**Oryza sativa Potassium transporter 7 (HAK7) [Q8H3P9]**

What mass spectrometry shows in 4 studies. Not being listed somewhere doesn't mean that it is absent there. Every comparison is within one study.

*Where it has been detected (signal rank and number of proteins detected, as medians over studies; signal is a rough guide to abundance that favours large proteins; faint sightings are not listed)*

* leaf (Oryza sativa with Magnaporthe oryzae): #1400 of 2300 (1 study)
* leaf: #2500 of 5300 (4 studies, 960 to 4600)
* seed: #3700 of 6000 (1 study)

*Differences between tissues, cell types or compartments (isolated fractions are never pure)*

* seed vs leaf — Oryza sativa — 1.6x lower (n=3)